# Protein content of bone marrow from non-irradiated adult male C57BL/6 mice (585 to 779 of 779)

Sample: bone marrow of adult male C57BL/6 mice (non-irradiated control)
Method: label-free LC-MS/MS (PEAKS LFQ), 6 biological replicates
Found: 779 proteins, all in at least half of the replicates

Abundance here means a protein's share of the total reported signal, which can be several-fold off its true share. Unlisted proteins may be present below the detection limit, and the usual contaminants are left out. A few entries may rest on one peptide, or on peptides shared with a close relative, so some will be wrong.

St13 (Hsc70-interacting protein) [67 ppm]
Impa1 (Inositol monophosphatase 1) [66 ppm]
Atp6v1a (V-type proton ATPase catalytic subunit A) [65 ppm]
Epb42 (Protein 4.2) [65 ppm]
Mta2 (Metastasis-associated protein MTA2) [64 ppm]
Eif3i (Eukaryotic translation initiation factor 3 subunit I) [64 ppm]
Anxa11 (Annexin A11) [64 ppm]
Eif3l (Eukaryotic translation initiation factor 3 subunit L) [64 ppm]
Sumo1 (Small ubiquitin-related modifier 1) [64 ppm]
Rab14 (Ras-related protein Rab-14) [63 ppm]
Eif2s3x (Eukaryotic translation initiation factor 2 subunit 3, X-linked) [63 ppm]
Arf5 (ADP-ribosylation factor 5) [63 ppm]
Aars1 (Alanine--tRNA ligase, cytoplasmic) [62 ppm]
Snrpf (Small nuclear ribonucleoprotein F) [62 ppm]
Znf277 (Zinc finger protein 277) [62 ppm]
Prmt1 (Protein arginine N-methyltransferase 1) [62 ppm]
Psmc3 (26S proteasome regulatory subunit 6A) [62 ppm]
Ndufa6 (NADH dehydrogenase [ubiquinone] 1 alpha subcomplex subunit 6) [61 ppm]
Cndp2 (Cytosolic non-specific dipeptidase) [60 ppm]
Napsa (Napsin-A) [60 ppm]
Uqcrfs1 (Cytochrome b-c1 complex subunit Rieske, mitochondrial) [60 ppm]
Aldh9a1 (4-trimethylaminobutyraldehyde dehydrogenase) [60 ppm]
Abracl (Costars family protein ABRACL) [59 ppm]
Dek (Protein DEK) [59 ppm]
Vps35 (Vacuolar protein sorting-associated protein 35) [59 ppm]
Sf3b1 (Splicing factor 3B subunit 1) [58 ppm]
Dnm3 (Dynamin-3) [58 ppm]
Ckb (Creatine kinase B-type) [57 ppm]
Impdh2 (Inosine-5'-monophosphate dehydrogenase 2) [57 ppm]
Snrpd2 (Small nuclear ribonucleoprotein Sm D2) [57 ppm]
Pycard (Apoptosis-associated speck-like protein containing a CARD) [57 ppm]
Cybc1 (Cytochrome b-245 chaperone 1) [57 ppm]
Ppp6c (Serine/threonine-protein phosphatase 6 catalytic subunit) [57 ppm]
Mypop (Myb-related transcription factor, partner of profilin) [56 ppm]
Fkbp2 (Peptidyl-prolyl cis-trans isomerase FKBP2) [56 ppm]
Ywhaq (14-3-3 protein theta) [56 ppm]
Tmod3 (Tropomodulin-3) [56 ppm]
Taok3 (Serine/threonine-protein kinase TAO3) [56 ppm]
Psmb3 (Proteasome subunit beta type-3) [55 ppm]
Eif4h (Eukaryotic translation initiation factor 4H) [55 ppm]
Mis18bp1 (Mis18-binding protein 1) [54 ppm]
Prpf19 (Pre-mRNA-processing factor 19) [53 ppm]
Coro7 (Coronin-7) [53 ppm]
Etfa (Electron transfer flavoprotein subunit alpha, mitochondrial) [53 ppm]
Eppk1 (Epiplakin) [53 ppm]
Uchl3 (Ubiquitin carboxyl-terminal hydrolase isozyme L3) [53 ppm]
Rab25 (Ras-related protein Rab-25) [53 ppm]
Psmc4 (26S proteasome regulatory subunit 6B) [52 ppm]
Lims1 (LIM and senescent cell antigen-like-containing domain protein 1) [52 ppm]
Nap1l1 (Nucleosome assembly protein 1-like 1) [52 ppm]
Ube2v1 (Ubiquitin-conjugating enzyme E2 variant 1) [52 ppm]
Psmd8 (26S proteasome non-ATPase regulatory subunit 8) [52 ppm]
Mtpn (Myotrophin) [51 ppm]
Hnrnpul2 (Heterogeneous nuclear ribonucleoprotein U-like protein 2) [51 ppm]
Snx3 (Sorting nexin-3) [51 ppm]
Eif3a (Eukaryotic translation initiation factor 3 subunit A) [51 ppm]
Lgals9 (Galectin-9) [50 ppm]
Ddx3x (ATP-dependent RNA helicase DDX3X) [50 ppm]
Sf3a3 (Splicing factor 3A subunit 3) [50 ppm]
Tra2b (Transformer-2 protein homolog beta) [50 ppm]
Rnpep (Aminopeptidase B) [50 ppm]
Capns1 (Calpain small subunit 1) [50 ppm]
Snrpg (Small nuclear ribonucleoprotein G) [49 ppm]
Tufm (Elongation factor Tu, mitochondrial) [49 ppm]
Coro1b (Coronin-1B) [49 ppm]
Pkn2 (Serine/threonine-protein kinase N2) [49 ppm]
Glod4 (Glyoxalase domain-containing protein 4) [49 ppm]
Nox1 (NADPH oxidase 1) [48 ppm]
Ahsa1 (Activator of 90 kDa heat shock protein ATPase homolog 1) [48 ppm]
Lman2 (Vesicular integral-membrane protein VIP36) [48 ppm]
Eif4e (Eukaryotic translation initiation factor 4E) [47 ppm]
Ppp2r1a (Serine/threonine-protein phosphatase 2A 65 kDa regulatory subunit A alpha isoform) [47 ppm]
Psmd13 (26S proteasome non-ATPase regulatory subunit 13) [47 ppm]
Upf1 (Regulator of nonsense transcripts 1) [47 ppm]
Fgb (Fibrinogen beta chain) [46 ppm]
Eif3j2 (Eukaryotic translation initiation factor 3 subunit J-B) [46 ppm]
Flnc (Filamin-C) [46 ppm]
Ptbp1 (Polypyrimidine tract-binding protein 1) [46 ppm]
Mgat3 (Beta-1,4-mannosyl-glycoprotein 4-beta-N-acetylglucosaminyltransferase) [45 ppm]
Pfdn1 (Prefoldin subunit 1) [45 ppm]
Pafah1b3 (Platelet-activating factor acetylhydrolase IB subunit alpha1) [44 ppm]
Ube2o ((E3-independent) E2 ubiquitin-conjugating enzyme UBE2O) [44 ppm]
Arhgap1 (Rho GTPase-activating protein 1) [44 ppm]
Tnpo1 (Transportin-1) [44 ppm]
Usp14 (Ubiquitin carboxyl-terminal hydrolase 14) [43 ppm]
Uqcr10 (Cytochrome b-c1 complex subunit 9) [43 ppm]
Rps6ka3 (Ribosomal protein S6 kinase alpha-3) [42 ppm]
Slc3a2 (Amino acid transporter heavy chain SLC3A2) [42 ppm]
Pdcd10 (Programmed cell death protein 10) [42 ppm]
Oat (Ornithine aminotransferase, mitochondrial) [42 ppm]
Cd68 (Macrosialin) [41 ppm]
Nmral1 (NmrA-like family domain-containing protein 1) [41 ppm]
Eif2s1 (Eukaryotic translation initiation factor 2 subunit 1) [41 ppm]
Hbb-bh0 (Hemoglobin subunit beta-H0) [41 ppm]
Nap1l4 (Nucleosome assembly protein 1-like 4) [40 ppm]
Acly (ATP-citrate synthase) [40 ppm]
Uros (Uroporphyrinogen-III synthase) [40 ppm]
Otof (Otoferlin) [40 ppm]
Nup210 (Nuclear pore membrane glycoprotein 210) [40 ppm]
Alox15 (Polyunsaturated fatty acid lipoxygenase ALOX15) [40 ppm]
Ap2b1 (AP-2 complex subunit beta) [39 ppm]
Pdcd6 (Programmed cell death protein 6) [39 ppm]
Fam124b (Protein FAM124B) [39 ppm]
Bub3 (Mitotic checkpoint protein BUB3) [38 ppm]
Parvg (Gamma-parvin) [38 ppm]
Prkcd (Protein kinase C delta type) [38 ppm]
Mcm3 (DNA replication licensing factor MCM3) [38 ppm]
Pnpo (Pyridoxine-5'-phosphate oxidase) [37 ppm]
Zmpste24 (CAAX prenyl protease 1 homolog) [37 ppm]
Spen (Msx2-interacting protein) [37 ppm]
Myo1f (Unconventional myosin-If) [37 ppm]
Sars1 (Serine--tRNA ligase, cytoplasmic) [37 ppm]
Slc25a1 (Tricarboxylate transport protein, mitochondrial) [37 ppm]
Esd (S-formylglutathione hydrolase) [37 ppm]
Cep112 (Centrosomal protein of 112 kDa) [37 ppm]
Ube2d2b (Ubiquitin-conjugating enzyme E2 D2B) [37 ppm]
Rhog (Rho-related GTP-binding protein RhoG) [36 ppm]
Spcs3 (Signal peptidase complex subunit 3) [36 ppm]
Por (NADPH--cytochrome P450 reductase) [36 ppm]
Metap2 (Methionine aminopeptidase 2) [36 ppm]
Gusb (Beta-glucuronidase) [35 ppm]
Il16 (Pro-interleukin-16) [35 ppm]
Prune2 (Protein prune homolog 2) [34 ppm]
Atp6v1b2 (V-type proton ATPase subunit B, brain isoform) [34 ppm]
Npc2 (NPC intracellular cholesterol transporter 2) [34 ppm]
Uqcrc2 (Cytochrome b-c1 complex subunit 2, mitochondrial) [34 ppm]
Bcat2 (Branched-chain-amino-acid aminotransferase, mitochondrial) [33 ppm]
Lig1 (DNA ligase 1) [33 ppm]
Rab3a (Ras-related protein Rab-3A) [33 ppm]
Fn3krp (Ketosamine-3-kinase) [33 ppm]
Rhag (Ammonium transporter Rh type A) [33 ppm]
Kctd8 (BTB/POZ domain-containing protein KCTD8) [33 ppm]
Copb2 (Coatomer subunit beta') [32 ppm]
Skida1 (SKI/DACH domain-containing protein 1) [32 ppm]
Got1 (Aspartate aminotransferase, cytoplasmic) [32 ppm]
Apoa2 (Apolipoprotein A-II) [32 ppm]
Gpd1l (Glycerol-3-phosphate dehydrogenase 1-like protein) [32 ppm]
RTRAF (RNA transcription, translation and transport factor protein) [32 ppm]
Ywhah (14-3-3 protein eta) [32 ppm]
Eif4a3 (Eukaryotic initiation factor 4A-III) [32 ppm]
Eif3b (Eukaryotic translation initiation factor 3 subunit B) [31 ppm]
Cdk1 (Cyclin-dependent kinase 1) [31 ppm]
Gstm5 (Glutathione S-transferase Mu 5) [31 ppm]
Pld3 (5'-3' exonuclease PLD3) [30 ppm]
Akr1e2 (1,5-anhydro-D-fructose reductase) [30 ppm]
Adgra3 (Adhesion G protein-coupled receptor A3) [30 ppm]
Hsd17b11 (Estradiol 17-beta-dehydrogenase 11) [30 ppm]
Farsb (Phenylalanine--tRNA ligase beta subunit) [30 ppm]
Eprs1 (Bifunctional glutamate/proline--tRNA ligase) [29 ppm]
Msra (Mitochondrial peptide methionine sulfoxide reductase) [29 ppm]
Fasn (Fatty acid synthase) [29 ppm]
Plp2 (Proteolipid protein 2) [29 ppm]
Ipo7 (Importin-7) [28 ppm]
Actn2 (Alpha-actinin-2) [27 ppm]
Snx12 (Sorting nexin-12) [27 ppm]
Rab6a (Ras-related protein Rab-6A) [27 ppm]
Pacsin2 (Protein kinase C and casein kinase substrate in neurons protein 2) [27 ppm]
Septin6 (Septin-6) [27 ppm]
Fam107b (Protein FAM107B) [26 ppm]
Septin9 (Septin-9) [26 ppm]
Cacybp (Calcyclin-binding protein) [26 ppm]
Dmtn (Dematin) [26 ppm]
Septin2 (Septin-2) [25 ppm]
A2m (Alpha-2-macroglobulin-P) [25 ppm]
Ykt6 (Synaptobrevin homolog YKT6) [25 ppm]
Nucks1 (Nuclear ubiquitous casein and cyclin-dependent kinase substrate 1) [25 ppm]
Ttr (Transthyretin) [25 ppm]
Brwd3 (Bromodomain and WD repeat-containing protein 3) [25 ppm]
Ddx17 (Probable ATP-dependent RNA helicase DDX17) [24 ppm]
Nsfl1c (NSFL1 cofactor p47) [24 ppm]
Gclc (Glutamate--cysteine ligase catalytic subunit) [23 ppm]
Smc2 (Structural maintenance of chromosomes protein 2) [23 ppm]
Slc25a4 (ADP/ATP translocase 1) [23 ppm]
Psmd9 (26S proteasome non-ATPase regulatory subunit 9) [22 ppm]
Vasp (Vasodilator-stimulated phosphoprotein) [21 ppm]
Slc25a12 (Electrogenic aspartate/glutamate antiporter SLC25A12, mitochondrial) [21 ppm]
Ehd1 (EH domain-containing protein 1) [21 ppm]
Adsl (Adenylosuccinate lyase) [20 ppm]
Poglut2 (Protein O-glucosyltransferase 2) [19 ppm]
Ada (Adenosine deaminase) [19 ppm]
Aldh18a1 (Delta-1-pyrroline-5-carboxylate synthase) [18 ppm]
Ruvbl2 (RuvB-like 2) [18 ppm]
Etf1 (Eukaryotic peptide chain release factor subunit 1) [18 ppm]
Hmgn2 (Non-histone chromosomal protein HMG-17) [18 ppm]
Slc25a22 (Mitochondrial glutamate carrier 1) [17 ppm]
Dctn2 (Dynactin subunit 2) [17 ppm]
Tmed10 (Transmembrane emp24 domain-containing protein 10) [16 ppm]
Kdm5d (Lysine-specific demethylase 5D) [15 ppm]
Fnbp1 (Formin-binding protein 1) [15 ppm]
Rab8b (Ras-related protein Rab-8B) [13 ppm]
Garnl3 (GTPase-activating Rap/Ran-GAP domain-like protein 3) [13 ppm]
Tpp2 (Tripeptidyl-peptidase 2) [12 ppm]
Tpt1 (Translationally-controlled tumor protein) [11 ppm]
Stmn4 (Stathmin-4) [10 ppm]
Ruvbl1 (RuvB-like 1) [9.6 ppm]